Saccharomyces cerevisiae AIR2 Protein AIR2

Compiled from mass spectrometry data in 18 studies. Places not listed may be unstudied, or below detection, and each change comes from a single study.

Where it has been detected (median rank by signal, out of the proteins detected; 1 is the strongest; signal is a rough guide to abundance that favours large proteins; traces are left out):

- cultured cells — rank 2300 of 4000 (10 studies, middle half 1700 to 2500)

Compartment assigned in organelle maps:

- nucleus — yeast cells

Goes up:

- rrp6 deletion vs wild type, both naive, in Saccharomyces cerevisiae BY4741 rrp6 deletion cells vs Saccharomyces cerevisiae BY4741 wild-type cells: 1.8× (n=4)

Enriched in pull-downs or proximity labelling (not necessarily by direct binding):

- HA-PUB1 WT pull-down vs background control pull-down, in anti-HA pull-downs from Saccharomyces cerevisiae cell lysates: 6.2× (n=5)
- FLAG-tagged Jlp2 pull-down vs HA-tagged Jlp2 control, in anti-FLAG pull-downs from Saccharomyces cerevisiae cells: 6.1× (n=4)
- TurboID-V5-Rts3 vs TurboID-V5-Envy, in streptavidin pull-downs from biotin-labelled Saccharomyces cerevisiae cells treated with rapamycin (200 ng/ml, 30 min): 2.8× (n=3)
- TurboID-V5-Rts3 vs NLS-TurboID-V5-Envy, in streptavidin pull-downs from biotin-labelled Saccharomyces cerevisiae cells treated with rapamycin (200 ng/ml, 30 min): 2.3× (n=3)

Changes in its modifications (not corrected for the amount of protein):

- S25 phosphorylation (Q12476): nitrogen starvation vs exponential growth, wild type, in Saccharomyces cerevisiae wild-type cells grown in synthetic dextrose complete medium: 1.6× lower (n=6)
- T12 phosphorylation (Q12476): rapamycin for 1 h vs untreated, in npr1 deletion cells, in Saccharomyces cerevisiae cells grown in synthetic dextrose complete medium: 1.7× higher (n=3)
- T16 phosphorylation (Q12476): 8 days of starvation vs exponential growth, both untreated, in Saccharomyces cerevisiae cells grown in SD medium: 3.9× higher (n=3)
- T16 phosphorylation (Q12476): starvation vs exponential growth, in Saccharomyces cerevisiae BY4741 cells: 7.2× higher (n=2)